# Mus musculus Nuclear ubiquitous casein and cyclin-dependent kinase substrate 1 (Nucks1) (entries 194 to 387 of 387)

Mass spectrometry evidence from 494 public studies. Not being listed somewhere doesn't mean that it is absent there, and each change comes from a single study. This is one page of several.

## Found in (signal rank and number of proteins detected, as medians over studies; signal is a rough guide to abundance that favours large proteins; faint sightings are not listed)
• right ventricle — rank 2900 of 5100 (1 study)
• epididymal white adipose tissue — rank 3200 of 6200 (3 studies, 2000 to 4800)
• colon epithelium (Mus musculus with Citrobacter rodentium) — rank 3200 of 6300 (1 study)
• subcutaneous adipose tissue — rank 3200 of 6200 (2 studies, 900 to 5500)
• liver endothelial cells — rank 2700 of 4100 (1 study)
• left ventricle — rank 3000 of 5100 (2 studies, 2700 to 3300)
• reprogrammed hepatocytes — rank 2600 of 3800 (1 study)
• hippocampal neurons — rank 3800 of 8000 (1 study)
• cortical neurons (Mus musculus with West Nile virus) — rank 3000 of 4800 (1 study)
• pluripotent stem cells — rank 3600 of 7000 (1 study)
• head — rank 3300 of 5800 (1 study)
• diaphragm — rank 3400 of 6100 (1 study)
• adipose tissue — rank 3600 of 6500 (1 study)
• small cell lung cancer cells — rank 3300 of 5700 (1 study)
• kidney glomerulus — rank 4200 of 8800 (1 study)
• astrocytes — rank 3700 of 6800 (2 studies, 2200 to 5200)
• Th2 cells — rank 3900 of 7200 (2 studies, 3300 to 4500)
• Th17 cells — rank 3600 of 6000 (1 study)
• pericytes — rank 3400 of 5000 (1 study)
• embryo — rank 3600 of 5400 (2 studies, 3200 to 3900)
• pancreatic cancer organoids — rank 3500 of 5100 (1 study)
• mammary xenograft tumor (Homo sapiens with Mus musculus) — rank 4500 of 8100 (1 study)
• small intestine — rank 4600 of 6900 (1 study)
• embryo head — rank 5100 of 7400 (1 study)
• hepatoma cells — rank 6000 of 8600 (1 study)

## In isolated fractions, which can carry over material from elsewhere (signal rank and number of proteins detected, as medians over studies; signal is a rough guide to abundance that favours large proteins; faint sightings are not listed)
• dental epithelium, cytoplasm — rank 44 of 790 (1 study)
• MC38 cells, culture medium — rank 73 of 1800 (1 study)
• embryonic stem cells, chromatin — rank 180 of 4900 (2 studies, 150 to 210)
• bone marrow neutrophils, neutrophil extracellular traps (Mus musculus with SFTS virus) — rank 220 of 4200 (1 study)
• small intestinal epithelial cells, cytosol — rank 260 of 4900 (1 study)
• mesothelial cells, cytosol — rank 250 of 4200 (1 study)
• mouse embryonic fibroblasts, extracellular vesicles — rank 83 of 380 (1 study)
• dental epithelium, nucleus — rank 200 of 2000 (1 study)
• RAW264.7 cells, extracellular vesicles — rank 170 of 930 (1 study)
• hepatic stellate cells, cytosol — rank 370 of 3100 (1 study)
• cancer-associated fibroblasts, culture medium — rank 450 of 3400 (1 study)
• cortical cultures, culture medium — rank 390 of 2500 (1 study)
• cortical cultures, culture medium (Mus musculus with Human alphaherpesvirus 1) — rank 420 of 2600 (1 study)
• embryonic stem cells, acid-extracted histones — rank 300 of 1200 (1 study)
• retina outer nuclear layer, outer nuclear layer — rank 680 of 3200 (1 study)
• bone marrow neutrophils, neutrophil extracellular traps — rank 820 of 4600 (1 study)
• bone marrow, cytoplasm — rank 1100 of 7300 (1 study)
• MH-S cells, extracellular vesicles — rank 880 of 4300 (1 study)
• early differentiated embryonic stem cells, chromatin — rank 880 of 4200 (1 study)
• brain microvessels, microvascular fragments — rank 1300 of 9100 (1 study)
• liver, post-nuclear supernatant — rank 860 of 3800 (1 study)
• heart left ventricle, soluble fraction — rank 900 of 3800 (1 study)
• embryonic stem cells, nucleus — rank 870 of 3100 (1 study)
• stem cells, chromatin — rank 1000 of 4300 (1 study)
• embryonic stem cells, cytosol — rank 940 of 3300 (1 study)
• primary myoblasts, cytoplasm — rank 1100 of 3800 (1 study)
• bone marrow, membranes — rank 1800 of 8900 (1 study)
• mesothelial cells, membranes — rank 1500 of 6000 (1 study)
• C2C12 cells, cytoplasm — rank 1800 of 6900 (1 study)
• small intestinal epithelial cells, membranes — rank 1800 of 6400 (1 study)

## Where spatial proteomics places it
• cytoplasm — liver

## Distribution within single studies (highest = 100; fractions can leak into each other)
• right ventricle 100, left ventricle 58, right atrium 22, left atrium 17
• mesangial cells 100, glomerular endothelial cells 95, podocytes 35
• thymus 100, spleen 96, lung 12
• microglia 100, cultured microglia 10, BV-2 cells 4
• paw skin 100, dorsal root ganglion 49, sciatic nerve 28, dorsal spinal cord 10
• fractions of neural stem cells: cytosol 100, nucleus 72, whole 36

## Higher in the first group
• 50 uM H2O2 for 12 h vs untreated [mouse 661W photoreceptor-derived cells]: 1.4× (n=3)
• trametinib plus nintedanib (3 days) vs untreated [secreted proteins in concentrated culture supernatant of mouse 9091 pancreatic cancer cells]: 2.4× (n=3)
• trametinib plus nintedanib (7 days) vs untreated [secreted proteins in concentrated culture supernatant of mouse 9091 pancreatic cancer cells]: 4.1× (n=3)
• rapamycin vs no rapamycin, both with anti-IgM + anti-CD40 + IL-4 [primary B cells from mouse lymph nodes, activated in culture]: 2.5× (n=3)
• mTOR inhibitor (5 days) vs normal E4.5 [single pre-implantation mouse embryos]: 1.5× (n=4)
• mTOR inhibitor (48 h) vs untreated [mouse E14 embryonic stem cells]: 2.6× (n=3)
• 96 h vs 0 h [mouse embryonic stem cell-derived gastruloids]: 1.6× (n=3)
• AML1-ETO-driven vs MLL-AF9-driven leukemia [leukemia stem cell-enriched GFP+Kit+ bone marrow cells from mice transplanted with LSK cells transduced with an oncogene]: 1.8× (n=4)
• Apc/Smad4 intestinal cancer cachexia vs wild-type littermates, males [liver of C57BL/6N-background mice]: 1.5× (n=2)
• Neisseria OMVs (50 µg/mL, 24 h) vs PBS [mouse macrophages in culture]: 1.9× (n=3)
• valinomycin with oleic acid vs valinomycin alone [mouse NIH-3T3 fibroblasts]: 29× (n=3)
• Erk1 R84H vs wild-type Erk1, day 3 [NIH3T3 mouse fibroblast stable clones expressing human Erk1]: 3.6× (n=3)
• day 3 vs day 1 after plating, Erk1 R84H [NIH3T3 mouse fibroblast stable clones expressing human Erk1]: 2.9× (n=3)
• high-fat diet, L-NAME and chronic hypoxia vs standard chow diet [right ventricle of adult mice]: 2.4× (n=4)
• round spermatids vs late diplotene spermatocytes [sorted male germ cells from mouse testis]: 3.9× (n=3)
• zygotene vs leptotene spermatocytes [sorted male germ cells from mouse testis]: 1.7× (n=3)
• Mov10l1 conditional knockout vs littermate control [testes of adult mice]: 1.5× (n=5)
• NHWD870 (4 mg/kg, 3 weeks) vs untreated [testis of six-week-old male C57 mice]: 1.4× (n=3)

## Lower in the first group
• low-quality vs standard-quality feeder layer, medium at 16 h [conditioned medium of lethally irradiated mouse 3T3-J2 fibroblast feeder cells]: 1.9× (n=3)
• LPS + IL-4 stimulation vs naive [primary B cells from mouse lymph nodes, activated in culture]: 4.1× (n=3)
• activated vs naive [primary B cells from mouse lymph nodes]: 2.5× (n=3)
• LPS and IL-4 (24 h) vs naive [CD19+ B cells sorted from lymph nodes of adult C57BL/6 mice]: 2.2× (n=3)
• TLR9 ligand added vs none, in wild-type B cells stimulated with anti-IgM and anti-CD40 [splenic CD23+ B cells from mice, purified and stimulated in vitro]: 1.4× (n=4)
• TLR9 ligand added vs none, in Rock1 knockout B cells stimulated with anti-IgM and anti-CD40 [splenic CD23+ B cells from mice, purified and stimulated in vitro]: 1.4× (n=4)
• anti-CD40 + IL-4 (40 h) vs naive [B cells purified from lymph nodes of adult C57BL/6 mice]: 2.8× (n=3)
• anti-IgM (40 h) vs naive [B cells purified from lymph nodes of adult C57BL/6 mice]: 2.4× (n=3)
• anti-IgM + anti-CD40 (40 h) vs naive [B cells purified from lymph nodes of adult C57BL/6 mice]: 3.9× (n=3)
• anti-IgM + anti-CD40 + IL-4 (40 h) vs naive [B cells purified from lymph nodes of adult C57BL/6 mice]: 3.4× (n=3)
• anti-IgM + IL-4 (40 h) vs naive [B cells purified from lymph nodes of adult C57BL/6 mice]: 3.7× (n=3)
• Compound 27 Elovl1 inhibitor (5 days) vs vehicle [cytoplasmic fraction of bone marrow cells from INR leukemic mice co-cultured with bone marrow endothelial cells]: 1.7× (n=3)
• CD3/CD28 activation for 24 h vs non-stimulated, empty vector [primary CD4+ T cells from mice transduced with an empty vector]: 2.6× (n=4)
• CD3/CD28 activation for 48 h vs non-stimulated, empty vector [primary CD4+ T cells from mice transduced with an empty vector]: 5.5× (n=4)
• late G1 (high phospho-Rb) vs G0/early G1 (low phospho-Rb) [activated OT-1 CD8 T cells expanded in culture from mouse lymph nodes, fixed and sorted by cell cycle phase]: 1.5× (n=3)
• G2 and M phase vs late G1 phase [activated OT-1 CD8 T cells expanded in culture from mouse lymph nodes, fixed and sorted by cell cycle phase]: 1.8× (n=3)
• CD3/CD28 stimulation for 48 h vs not stimulated, Foxk1 knockout [CD8+ T cells from wild-type mice]: 2.7× (n=4)
• wild-type C. rodentium-attached cells (6 dpi) vs uninfected [EpCAM+ colonic epithelial cells sorted from distal colon of C57BL/6 mice]: 2.3× (n=3)
• CRM12 C. rodentium-attached cells (6 dpi) vs uninfected [EpCAM+ colonic epithelial cells sorted from distal colon of C57BL/6 mice]: 1.9× (n=3)
• C. rodentium-attached vs non-attached cells, wild-type infection at 6 dpi [EpCAM+ colonic epithelial cells sorted from distal colon of C57BL/6 mice]: 1.6× (n=3)
• CYLD-deficient vs wild-type, day 3 of reprogramming [mouse embryonic fibroblasts and early iPSC colonies during reprogramming with Yamanaka factors]: 2.3× (n=3)
• CYLD-deficient vs wild-type, day 4 of reprogramming [mouse embryonic fibroblasts and early iPSC colonies during reprogramming with Yamanaka factors]: 2.7× (n=3)
• epiblast-like stem cells (72 h) vs 2iL ground state [mouse E14Tg2a embryonic stem cells]: 1.7× (n=3)
• 2iL to serum/LIF for 3 days vs 2iL [mouse E14Tg2a embryonic stem cells]: 1.5× (n=3)
• 2iL to serum/LIF for 7 days vs 2iL [mouse E14Tg2a embryonic stem cells]: 1.8× (n=3)
• CHIR99021 only (PD0325901 withdrawn) for 1 day vs 2iL [mouse E14Tg2a embryonic stem cells]: 1.5× (n=3)
• epiblast-like cells (48 h differentiation) vs naive embryonic stem cells, both wild type [epiblast-like cells differentiated for 48 h from mouse J1 embryonic stem cells vs naive mouse J1 embryonic stem cells cultured in 2i/LIF]: 2.3× (n=3)
• Elp3 knockout vs control, both DMSO [mouse EPP2 pancreatic cancer cells with doxycycline-induced Cas9]: 2.3× (n=5)
• Ctu1 knockout vs control, both with 50 nM rapamycin [mouse EPP2 pancreatic cancer cells with doxycycline-induced Cas9]: 1.9× (n=5)
• 50 nM rapamycin (40 h) vs DMSO in Ctu1 knockout cells [mouse EPP2 pancreatic cancer cells with doxycycline-induced Cas9]: 1.6× (n=5)
• cyclopiazonic acid (36 h) vs untreated [cranial motor neurons induced from mouse embryonic stem cells]: 1.8× (n=2)
• 48 h vs 0 h [mouse embryonic stem cell-derived gastruloids]: 1.8× (n=3)
• Kras G12D induction (doxycycline 24 h) vs uninduced [organic phase (non-RNA-bound) protein fraction (OOPS) of mouse iKras pancreatic ductal adenocarcinoma cells]: 1.6× (n=8)
• extracellular Kdo2-lipid A (1 ng/mL, 24 h) vs untreated [immortalized bone-marrow-derived macrophages from mice]: 3.2× (n=3)
• transfected Kdo2-lipid A (1 ng/mL, 24 h) vs untreated [immortalized bone-marrow-derived macrophages from mice]: 2.6× (n=3)
• Pam3CSK4 priming then transfected Kdo2-lipid A vs untreated [immortalized bone-marrow-derived macrophages from mice]: 2.5× (n=3)
• Pam3CSK4 priming then transfected lipid IVa vs untreated [immortalized bone-marrow-derived macrophages from mice]: 2.5× (n=3)
• differentiated enterocyte-like state (Wnt inhibition with IWP-2) vs crypt-like state (Wnt stimulation with CHIR99021) [mini-gut organoids grown from mouse Lgr5+ intestinal stem cells in Matrigel]: 1.6× (n=3)
• differentiated (Wnt inhibition, IWP-2) vs crypt-like (Wnt stimulation, CHIR99021) [mini-gut organoids grown in Matrigel from mouse Lgr5+ intestinal stem cells]: 1.6× (n=3)
• postnatal day 1 vs embryonic day 15.5, wild type [whole lenses of postnatal day 1 C57BL/6J mice vs whole lenses of embryonic day 15.5 C57BL/6J mice]: 1.5× (n=3)
• postnatal day 30 vs postnatal day 1, wild type [whole lenses of postnatal day 30 C57BL/6J mice vs whole lenses of postnatal day 1 C57BL/6J mice]: 1.4× (n=3)
• 32 °C vs 37 °C, both in 350 mOsm/l medium [quiescent primary lung fibroblasts from mice, grown to confluence in culture]: 1.5× (n=2)
• IgE and IL-33 vs untreated [cultured primary mouse mast cells]: 1.6× (n=4)
• IL-4 and IL-33 vs untreated [cultured primary mouse mast cells]: 1.8× (n=4)
• IgE, IL-4 and IL-33 vs untreated [cultured primary mouse mast cells]: 2.4× (n=4)
• osmotic stress (sucrose 450 mosm/L, 24 h) vs control medium, both mock transfected [mouse embryonic fibroblast (MEF) cells]: 2.2× (n=5)
• osmotic stress (sucrose 450 mosm/L, 24 h) vs control medium, both Bpgm knockdown [mouse embryonic fibroblast (MEF) cells]: 2.2× (n=5)
• EVs from cytokine-treated cells vs EVs from untreated cells [small extracellular vesicles secreted by mouse MIN6 beta cells]: quantified only in control EVs (n=3)
• 24 h activation with anti-CD3/CD28 vs resting, young mice [naive CD4+ T cells purified from spleens of mice]: 1.6× (n=3)
• Sdc4 knockout vs wild type, at normal loading [nucleus pulposus tissue from caudal intervertebral discs of mice]: 7.3× (n=4)
• Mycobacterium abscessus infection vs uninfected [microvesicles isolated from culture medium of mouse RAW 264.7 macrophages]: 2.5× (n=3)
• anti-IL-17RA antibody vs vehicle gel, both with imiquimod [back skin of adult mice]: 1.6× (n=6)

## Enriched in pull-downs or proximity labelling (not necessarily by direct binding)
• MECP2 BioID pull-down vs luciferase BioID control [BioID streptavidin pull-downs from cultured mouse cortical neurons]: 6.6× (n=3)
• EdU pulse-chase (2 h) vs DMSO control with 2 h chase [streptavidin pull-downs of EdU-labelled DNA-bound proteins from murine polyomavirus-infected C57 mouse embryonic fibroblasts]: quantified only in Chase EdU (n=5)
• MCM2-TurboID pull-down vs control [streptavidin pull-downs of biotinylated proteins from S-phase synchronized mouse NIH3T3 cells]: 2.5× (n=2)
• inceptor antibody IP vs isotype control IP [anti-inceptor immunoprecipitates from testis of adult wild-type mice vs anti-IgG isotype control immunoprecipitates from testis of adult wild-type mice]: 9× (n=6)

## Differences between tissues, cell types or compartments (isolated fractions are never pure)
• dorsal spinal cord vs dorsal root ganglia [Mus musculus]: 5.1× lower (n=6)
• BFP-positive vs reporter-negative cells [FACS-sorted cells from mouse embryonic stem cell-derived gastruloids]: 1.7× lower (n=3)
• kidney vs brain [Mus musculus]: 1.4× higher (n=2)
• liver vs brain [Mus musculus]: 1.6× lower (n=2)
• nucleus vs whole cell input [mouse neural stem cells]: 2× higher (n=4)
• sorted mast cells vs total peritoneal exudate cells [Mus musculus]: 29× lower (n=6)
• pDC vs cDC2 [Mus musculus]: 1.5× higher (n=4)
• podocytes vs endothelial cells [Mus musculus]: 2.4× lower (n=5)
• preCFU-E vs preMegE, both wild type [Mus musculus]: 1.9× lower (n=3)
• outer nuclear layer vs photoreceptor segments, in control mice [Mus musculus]: 8.3× higher (n=6)
• right atrium vs right ventricle [heart tissue of mice]: 4.1× lower (n=3)

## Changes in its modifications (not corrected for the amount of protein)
• S113 phosphorylation (Q80XU3): quizartinib (24 h) vs untreated [mouse Ba/F3 cells expressing FLT3-ITD with the insertion in the juxtamembrane domain]: 1.6× higher (n=4)
• S113 phosphorylation (Q80XU3): etoposide (0.5 µM, 4 h) vs untreated [mouse embryonic stem cells grown in SILAC medium]: 2.1× higher (n=2)
• S132 phosphorylation (Q80XU3): BVD-523 vs no inhibitor, Erk1 R84S, day 3 [mouse NIH3T3 cell clones stably expressing human Erk1]: 6.5× higher (n=3)
• S144 phosphorylation (Q80XU3): hepatocyte Lkb1 knockout vs wild type, fasted [liver of adult male fasted mice with inducible hepatocyte-specific Lkb1 deletion or Cre-negative Lkb1 flox littermate controls]: quantified only in Lkb1 KO fasted (n=4)
• S144 phosphorylation (Q80XU3): 450 mOsm/l medium vs 350 mOsm/l control, both at 37 °C [quiescent primary lung fibroblasts from mice, grown to confluence in culture]: 1.4× lower (n=2)
• S144 phosphorylation (Q80XU3): BVD-523 vs no inhibitor, Erk1 R84S, day 3 [mouse NIH3T3 cell clones stably expressing human Erk1]: 8.5× higher (n=3)
• S181 phosphorylation (Q80XU3): TNF vs untreated, both insulin-stimulated [mouse 3T3-L1 adipocytes differentiated in culture]: 2.5× higher (n=4)
• S181 phosphorylation (Q80XU3): TNF vs untreated, both unstimulated [mouse 3T3-L1 adipocytes differentiated in culture]: 2.5× higher (n=4)
• S181 phosphorylation (Q80XU3): JAK2 V617F vs wild-type JAK2, both untreated [mouse Ba/F3 pro-B cells expressing JAK2]: 1.5× higher (n=4)
• S181 phosphorylation (Q80XU3): MEK inhibitor vs DMSO [mouse Ba/F3 pro-B cells expressing JAK2 V617F]: 1.9× lower (n=4)
• S181 phosphorylation (Q80XU3): quizartinib (24 h) vs untreated [mouse Ba/F3 cells expressing FLT3-ITD with the insertion in the juxtamembrane domain]: 2× lower (n=4)
• S181 phosphorylation (Q80XU3): N4 peptide-MHC-I tetramer (600 s) vs unstimulated [short-term expanded OT-I CD8+ T cells from mouse lymph nodes and spleens, cultured with anti-CD3/anti-CD28 and IL-2]: 7.6× lower (n=3)
• S181 phosphorylation (Q80XU3): day 3 vs day 1 after plating, wild-type Erk1 [mouse NIH3T3 cell clones stably expressing human Erk1]: 1.8× lower (n=3)
• S181 phosphorylation (Q80XU3): day 3 vs day 1 after plating, Erk1 R84H [mouse NIH3T3 cell clones stably expressing human Erk1]: 2.1× lower (n=3)
• S181 phosphorylation (Q80XU3): Fgfr2 lacking exon 18 overexpression vs GFP [mouse NMuMG mammary epithelial cells stably expressing the indicated construct]: 1.8× lower (n=4)
• S19 phosphorylation (Q80XU3): P301S (PS19) tauopathy model vs wild type [brain (anterior left hemisphere) of mice]: 1.5× lower (n=4)
• S195 phosphorylation (Q80XU3): HBSS starvation (1 h) vs fed DMEM, in ULK1-re-expressing cells [ULK1/ULK2 double knockout mouse embryonic fibroblasts]: 2.1× lower (n=5)
• S214 phosphorylation (Q80XU3): dexamethasone vs untreated, both insulin-stimulated [mouse 3T3-L1 adipocytes differentiated in culture]: 1.7× higher (n=4)
• S214 phosphorylation (Q80XU3): TNF vs untreated, both insulin-stimulated [mouse 3T3-L1 adipocytes differentiated in culture]: 1.6× higher (n=4)
• S214 phosphorylation (Q80XU3): dexamethasone vs untreated, both unstimulated [mouse 3T3-L1 adipocytes differentiated in culture]: 2.2× higher (n=4)
• S54 phosphorylation (Q80XU3): HBSS starvation (1 h) vs fed DMEM, in ULK1-re-expressing cells [ULK1/ULK2 double knockout mouse embryonic fibroblasts]: 2× higher (n=5)
• S54 phosphorylation (Q80XU3): pilocarpine-induced status epilepticus vs mock treatment, both 4 h after, diazepam given to both [hippocampus of adult male C57BL/6N mice]: 1.4× higher (n=4)
• S54+S58+S61 phosphorylation (Q80XU3): TrkC D240A;D242A knock-in vs wild type [cortex of 4-6 week-old mice]: 1.3× higher (n=4)
• S58 phosphorylation (Q80XU3): dexamethasone vs untreated, both unstimulated [mouse 3T3-L1 adipocytes differentiated in culture]: 2.5× higher (n=4)
• S58 phosphorylation (Q80XU3): JAK2 V617F vs wild-type JAK2, both untreated [mouse Ba/F3 pro-B cells expressing JAK2]: quantified only in V617F untreated (n=4)
• S58 phosphorylation (Q80XU3): EPO vs untreated, wild-type JAK2 [mouse Ba/F3 pro-B cells expressing JAK2]: quantified only in WT EPO (n=4)
• S58 phosphorylation (Q80XU3): enalapril and metoprolol vs saline, in sham-operated mice [left ventricle tissue of adult mice]: 2.9× higher (n=6)
• S58 phosphorylation (Q80XU3): Fgfr2 lacking exon 18 overexpression vs GFP [mouse NMuMG mammary epithelial cells stably expressing the indicated construct]: 1.5× lower (n=4)
• S61 phosphorylation (Q80XU3): enalapril and metoprolol vs saline, in sham-operated mice [left ventricle tissue of adult mice]: 3.3× higher (n=6)
• S61 phosphorylation (Q80XU3): day 3 vs day 1 after plating, Erk1 R84H [mouse NIH3T3 cell clones stably expressing human Erk1]: 4.2× higher (n=3)
• S61 phosphorylation (Q80XU3): Fgfr2 lacking exon 18 overexpression vs GFP [mouse NMuMG mammary epithelial cells stably expressing the indicated construct]: 1.5× lower (n=4)
• S73 phosphorylation (Q80XU3): dexamethasone vs untreated, both insulin-stimulated [mouse 3T3-L1 adipocytes differentiated in culture]: 4× lower (n=4)
• S75 phosphorylation (Q80XU3): dexamethasone vs untreated, both insulin-stimulated [mouse 3T3-L1 adipocytes differentiated in culture]: 5.7× lower (n=4)
• S75 phosphorylation (Q80XU3): day 3 vs day 1 after plating, Erk1 R84S [mouse NIH3T3 cell clones stably expressing human Erk1]: 4.2× higher (n=3)
• S79 phosphorylation (Q80XU3): JAK2 V617F vs wild-type JAK2, both untreated [mouse Ba/F3 pro-B cells expressing JAK2]: quantified only in V617F untreated (n=4)
• S79 phosphorylation (Q80XU3): EPO vs untreated, wild-type JAK2 [mouse Ba/F3 pro-B cells expressing JAK2]: quantified only in WT EPO (n=4)
• S79 phosphorylation (Q80XU3): day 3 vs day 1 after plating, Erk1 R84H [mouse NIH3T3 cell clones stably expressing human Erk1]: 2.7× higher (n=3)
• T179 phosphorylation (Q80XU3): TNF vs untreated, both insulin-stimulated [mouse 3T3-L1 adipocytes differentiated in culture]: 5× higher (n=4)
• T179 phosphorylation (Q80XU3): TNF vs untreated, both unstimulated [mouse 3T3-L1 adipocytes differentiated in culture]: 5.6× higher (n=4)
• T179 phosphorylation (Q80XU3): JAK2 V617F vs wild-type JAK2, both untreated [mouse Ba/F3 pro-B cells expressing JAK2]: 1.8× higher (n=4)
• T179 phosphorylation (Q80XU3): quizartinib (24 h) vs untreated [mouse Ba/F3 cells expressing FLT3-ITD with the insertion in the juxtamembrane domain]: 2× lower (n=4)
• T179 phosphorylation (Q80XU3): etoposide (0.5 µM, 4 h) vs untreated [mouse embryonic stem cells grown in SILAC medium]: 3.1× lower (n=2)
• T179 phosphorylation (Q80XU3): day 3 vs day 1 after plating, wild-type Erk1 [mouse NIH3T3 cell clones stably expressing human Erk1]: 4.4× lower (n=3)
• T179 phosphorylation (Q80XU3): day 3 vs day 1 after plating, Erk1 R84S [mouse NIH3T3 cell clones stably expressing human Erk1]: 2× lower (n=3)
• T179 phosphorylation (Q80XU3): Fgfr2 lacking exon 18 overexpression vs GFP [mouse NMuMG mammary epithelial cells stably expressing the indicated construct]: 2.2× lower (n=4)
• T202 phosphorylation (Q80XU3): Ybx1 shRNA knockdown vs non-targeting shRNA [mouse Ba/F3 pro-B cells expressing JAK2 V617F]: 4.1× higher (n=4)
• T202 phosphorylation (Q80XU3): HBSS starvation (1 h) vs fed DMEM, in ULK1-re-expressing cells [ULK1/ULK2 double knockout mouse embryonic fibroblasts]: 2.8× lower (n=5)